Title: Chaetomium thermophilum 60S acidic ribosomal protein P0 (CTHT_0067070) [G0SGP3]

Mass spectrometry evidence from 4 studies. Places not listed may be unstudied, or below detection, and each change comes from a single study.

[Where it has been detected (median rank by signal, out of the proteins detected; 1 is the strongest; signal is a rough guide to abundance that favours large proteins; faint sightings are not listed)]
cultured cells — #52 of 5000 (1 study)
mycelium — #330 of 3700 (1 study)

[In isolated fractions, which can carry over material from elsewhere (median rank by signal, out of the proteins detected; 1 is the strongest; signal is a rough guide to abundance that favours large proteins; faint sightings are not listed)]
cultured cells, high-molecular-weight SEC fractions — #47 of 3000 (1 study)

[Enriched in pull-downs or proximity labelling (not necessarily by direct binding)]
IgG-Sepharose TAP pull-outs from mycelium of Chaetomium thermophilum; Naa15 pull-down vs untagged wild-type control: 4.4x (n=3)